# CHLRE_17g701650v5, 60S ribosomal protein L27 in Chlamydomonas reinhardtii

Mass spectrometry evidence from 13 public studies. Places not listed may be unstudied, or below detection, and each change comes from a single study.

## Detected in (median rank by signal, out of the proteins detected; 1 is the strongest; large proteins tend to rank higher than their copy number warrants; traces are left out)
• cultured cells [no. 240 of 2600 (11 studies, middle half 98 to 300)]

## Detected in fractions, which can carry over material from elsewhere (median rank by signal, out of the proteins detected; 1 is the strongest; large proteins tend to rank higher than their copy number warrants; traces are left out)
• culture medium [no. 93 of 450 (1 study)]
• cultured cells, thylakoids [no. 240 of 2200 (1 study)]

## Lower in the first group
• Chlamydomonas reinhardtii CC-4349 cells grown photoautotrophically | very low CO2 (24 h) vs high CO2, in wild type | 1.8x (n=6)